Necab2 (N-terminal EF-hand calcium-binding protein 2), Mus musculus [Q91ZP9]

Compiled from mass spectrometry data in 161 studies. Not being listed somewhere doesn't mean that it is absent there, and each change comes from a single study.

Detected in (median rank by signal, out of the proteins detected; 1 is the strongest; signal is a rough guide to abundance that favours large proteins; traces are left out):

* hippocampal neurons; #1000 of 7300 (2 studies, 910 to 1200)
* cultured hippocampal neurons; #860 of 4400 (1 study)
* hypothalamus; #1100 of 6000 (7 studies, 810 to 1800)
* striatum; #1100 of 4900 (10 studies, middle half 790 to 1200)
* frontal cortex; #1300 of 5400 (2 studies, 1200 to 1500)
* hippocampal CA pyramidal cell layer; #1200 of 3800 (1 study)
* dentate gyrus; #1200 of 3800 (2 studies, 1100 to 1200)
* nucleus accumbens; #800 of 1700 (4 studies, 680 to 990)
* hippocampus; #1300 of 4200 (43 studies, middle half 1100 to 1500)
* caudate putamen; #790 of 1500 (1 study)
* corpus callosum; #1600 of 5100 (2 studies, 980 to 2100)
* midbrain; #1600 of 5100 (1 study)
* brain; #1700 of 5100 (41 studies, middle half 1400 to 1900)
* olfactory bulb; #1400 of 3600 (3 studies, 1400 to 1500)
* thalamus; #2300 of 8800 (1 study)
* cortex; #1700 of 4200 (3 studies, 1500 to 1800)
* ventral tegmental area; #1500 of 3200 (1 study)
* primary neurons; #2700 of 9200 (1 study)
* dentate gyrus granule cell layer; #1900 of 3700 (1 study)
* cerebral cortex; #2300 of 5000 (13 studies, middle half 2000 to 2500)
* prefrontal cortex; #2500 of 6200 (3 studies, 2500 to 2800)
* neural retina; #2700 of 6200 (2 studies, 2000 to 3300)
* spinal cord; #2000 of 3500 (3 studies, 1700 to 3100)
* MIN6 cells; #1900 of 3000 (1 study)
* cortical neurons; #2800 of 5800 (4 studies, 1700 to 4300)
* mixed forebrain culture; #2300 of 3300 (1 study)
* cerebellum; #3300 of 6700 (4 studies, 2900 to 4400)
* circle of Willis; #2600 of 4000 (1 study)
* retina; #2800 of 4500 (6 studies, 1500 to 4000)
* liver; #4500 of 11000 (1 study)
* forebrain; #3000 of 4700 (2 studies, 1200 to 4800)
* kidney; #5100 of 11000 (1 study)
* pancreatic islets; #5300 of 8500 (2 studies, 5100 to 5600)

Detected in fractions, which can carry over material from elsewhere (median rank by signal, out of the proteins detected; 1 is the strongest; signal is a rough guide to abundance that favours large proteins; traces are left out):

* hippocampus, cytosol; #1100 of 7800 (1 study)
* brain and spinal cord, myelin; #980 of 4400 (1 study)
* hippocampus, synaptosomes; #1000 of 4000 (4 studies, 620 to 1700)
* cortical neuron neurites, neurites; #1100 of 4500 (1 study)
* striatum, synaptosomes; #1700 of 7800 (1 study)
* cortical neuron soma, soma; #1600 of 5800 (1 study)
* cerebral cortex, cytosol; #2000 of 8200 (1 study)
* cerebral cortex, synaptoneurosomes; #2300 of 8600 (1 study)

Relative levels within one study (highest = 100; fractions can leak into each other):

* hippocampus 100, cerebral cortex 40, cerebellum 34
* brain 100, liver 27, kidney 21
* brain 100, large intestine 7
* dorsal spinal cord 100, dorsal root ganglion 12
* septum 100, hippocampus 74, striatum 70, olfactory bulb 46, down to cerebellum 12

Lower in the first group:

* APP transgenic vs wild type, both vehicle-treated — cortical membrane fraction of female B6C3F1/J mice, reconstituted in peptidiscs — 2.1x (n=3)
* heterozygous Chchd10 mutant knock-in vs wild type — heart tissue of mice — 1.3x (n=4)
* Oat knockout vs heterozygous — retina of Oat mutant mouse line — 1.5x (n=4)

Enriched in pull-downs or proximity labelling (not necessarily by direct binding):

* alpha-adducin pull-down vs control IgG — co-immunoprecipitates from cultured mouse hippocampal neurons (DIV 20) — quantified only in adducin bait (n=2)
* wild-type Cplx4 peptide pull-down vs SNARE-binding-deficient mutant Cplx4 peptide pull-down — Cplx4 peptide affinity purifications from detergent extracts of adult mouse retina — 4.3x (n=6, technical repeats)

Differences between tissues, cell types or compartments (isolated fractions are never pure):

* isolated brain endothelial cells vs full brain tissue — Mus musculus — quantified only in Full brain (n=4)
* cerebellum vs frontal cortex — Mus musculus — 3.5x lower (n=8)
* dentate gyrus granule cells vs CA pyramidal cells — Mus musculus — 2.1x lower (n=2)
* dorsal spinal cord vs dorsal root ganglia — Mus musculus — 8.7x higher (n=6)
* hippocampus vs cerebral cortex — Mus musculus — 2x higher (n=16)
* kidney vs brain — Mus musculus — 4.8x lower (n=2)
* liver vs brain — Mus musculus — 3.7x lower (n=2)

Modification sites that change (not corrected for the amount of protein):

* S271 phosphorylation (Q91ZP9): pilocarpine-induced status epilepticus vs mock treatment, both 24 h after, diazepam given to both — hippocampus of adult male C57BL/6N mice — 1.4x higher (n=4)